## Sus scrofa AHNAK, AHNAK nucleoprotein

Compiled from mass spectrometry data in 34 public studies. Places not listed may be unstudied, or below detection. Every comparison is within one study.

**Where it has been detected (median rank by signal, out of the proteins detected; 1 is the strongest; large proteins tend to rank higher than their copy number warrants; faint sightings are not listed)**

- anterior pituitary cells — #8 of 6400 (1 study)
- lung lower lobe — #9 of 3200 (1 study)
- endometrium — #14 of 5100 (1 study)
- pancreatic ductal organoids — #18 of 8300 (1 study)
- lung upper lobe — #11 of 2900 (1 study)
- airway leukocytes — #11 of 2400 (1 study)
- lung — #30 of 4200 (2 studies, 6 to 55)
- lung — #30 of 2800 (2 studies, 7 to 53)
- skeletal muscle — #22 of 780 (1 study)
- heart — #34 of 1400 (1 study)
- IPEC-J2 cells — #48 of 2000 (1 study)
- bladder urothelium — #28 of 490 (1 study)
- IPEC-J2 cells (Sus scrofa with Salmonella enterica) — #68 of 2100 (1 study)
- ileum — #91 of 3300 (1 study)
- peripheral blood mononuclear cells — #97 of 2800 (1 study)
- distal colon — #110 of 3200 (1 study)
- stomach pylorus — #110 of 3000 (1 study)
- glomerulus — #86 of 1400 (1 study)
- duodenum — #160 of 3500 (1 study)
- heart left ventricle — #140 of 2400 (2 studies, 110 to 170)
- vocal fold — #130 of 1600 (1 study)
- small intestine submucosa — #140 of 1300 (1 study)
- breast — #190 of 2200 (1 study)
- jejunum — #260 of 3500 (1 study)
- fermented sausage (Sus scrofa with Lactococcus lactis) — #200 of 1900 (1 study)
- skeletal muscle — #210 of 1900 (2 studies, 130 to 280)
- kidney — #290 of 3300 (1 study)
- pancreas — #500 of 6500 (2 studies, 420 to 570)
- proximal colon — #420 of 3500 (1 study)
- liver — #440 of 3700 (2 studies, 410 to 470)
- cecum — #460 of 3500 (1 study)
- stomach fundus — #570 of 2400 (1 study)
- granulosa cells — #870 of 3700 (2 studies, 460 to 1300)
- heart — #840 of 2400 (1 study)

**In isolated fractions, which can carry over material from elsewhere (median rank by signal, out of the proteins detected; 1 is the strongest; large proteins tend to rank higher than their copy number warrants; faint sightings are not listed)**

- gastric parietal cells, stimulation-associated vesicles — #13 of 2400 (1 study)
- gastric parietal cells, tubulovesicles — #22 of 2400 (1 study)
- heart, extracellular matrix — #53 of 530 (1 study)
- kidney, cytosol — #160 of 1600 (1 study)
- liver, cytosol — #170 of 1300 (1 study)
- seminal plasma, extracellular vesicles — #460 of 1700 (1 study)
- liver, microsomes — #490 of 1800 (1 study)

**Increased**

- storage at -2 C for 25 days vs fresh — exudate from pork longissimus lumborum muscle, peptides below 10 kDa — 6.5-fold (n=3)
- storage at 4 C for 15 days vs fresh — exudate from pork longissimus lumborum muscle, peptides below 10 kDa — 5.3-fold (n=3)
- Duchenne muscular dystrophy model (DMD exon 52 deletion) vs wild type — skeletal muscle (tibialis cranialis) of 3.5-month-old pigs — 1.7-fold (n=3)